# Amino acids and acylcarnitines in anterior cortex of Ndufs4 knockout versus wild-type mice

Ndufs4 encodes an accessory subunit of mitochondrial complex I, and mice lacking it develop a progressive brain disease that models human Leigh syndrome. The anterior cortex was taken from knockout and wild-type male mice aged 45 to 50 days after an overnight fast. A targeted LC-MS/MS panel of amino acids, amino acid derivatives and acylcarnitines was then measured.

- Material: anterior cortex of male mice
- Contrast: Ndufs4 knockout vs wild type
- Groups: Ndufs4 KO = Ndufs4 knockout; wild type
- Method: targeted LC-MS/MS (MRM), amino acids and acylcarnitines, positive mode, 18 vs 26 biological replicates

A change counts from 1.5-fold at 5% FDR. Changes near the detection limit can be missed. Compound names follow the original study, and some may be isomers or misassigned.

Of 42 compounds tested, 1 was higher and 1 lower in “Ndufs4 KO” than in “wild type”.

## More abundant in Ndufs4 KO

| metabolite | factor |
| --- | --- |
| Aspartic acid | 4.6× |

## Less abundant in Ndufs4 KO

| metabolite | factor |
| --- | --- |
| Aminoadipic acid | 2.5× |

Two of the targeted metabolites pass the test for a difference between genotypes. Aspartic acid is higher in the knockout cortex and aminoadipic acid, an intermediate of lysine breakdown, is lower.